**LOC_Os11g21990 Expressed protein, Oryza sativa**

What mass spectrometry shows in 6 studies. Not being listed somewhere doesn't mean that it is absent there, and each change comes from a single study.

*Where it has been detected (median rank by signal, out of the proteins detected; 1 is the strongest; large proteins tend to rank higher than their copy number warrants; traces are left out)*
leaf | no. 610 of 6200 (3 studies, 410 to 2500)
shoot | no. 630 of 4300 (1 study)
shoot (Oryza sativa with Rhizoctonia solani) | no. 670 of 4300 (1 study)
leaf (Oryza sativa with Magnaporthe oryzae) | no. 500 of 2300 (1 study)
anther | no. 660 of 1700 (1 study)

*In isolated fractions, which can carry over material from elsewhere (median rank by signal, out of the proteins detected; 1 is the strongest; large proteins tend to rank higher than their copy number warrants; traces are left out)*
shoot, extracellular vesicles | no. 540 of 3900 (1 study)
shoot, extracellular vesicles (Oryza sativa with Rhizoctonia solani) | no. 530 of 3300 (1 study)
leaf sheath, plasma membrane | no. 430 of 1900 (1 study)
leaf, plasma membrane | no. 480 of 2000 (1 study)